**Gallus gallus Cilia- and flagella-associated protein 20 (CFAP20) [Q5ZHP3]**

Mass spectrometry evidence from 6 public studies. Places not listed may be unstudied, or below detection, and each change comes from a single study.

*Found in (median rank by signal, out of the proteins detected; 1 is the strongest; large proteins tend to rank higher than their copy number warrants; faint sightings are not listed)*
chondrogenic micromass culture  no. 1600 of 5900 (1 study)
midbrain  no. 1600 of 5800 (1 study)
brain  no. 2400 of 6300 (1 study)
DT40 cells  no. 2800 of 5100 (2 studies, 2400 to 3200)
bursa of Fabricius (Gallus gallus with Reticuloendotheliosis virus)  no. 3600 of 5600 (1 study)

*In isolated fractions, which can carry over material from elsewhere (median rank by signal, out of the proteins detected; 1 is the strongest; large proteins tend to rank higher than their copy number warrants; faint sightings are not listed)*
DT40 cells, chromatin  no. 960 of 5700 (1 study)

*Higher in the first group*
day 6 vs day 1 of chondrogenic culture [chondrogenic micromass cultures from chicken embryonic limb bud chondroprogenitor cells]: 2.1× (n=3)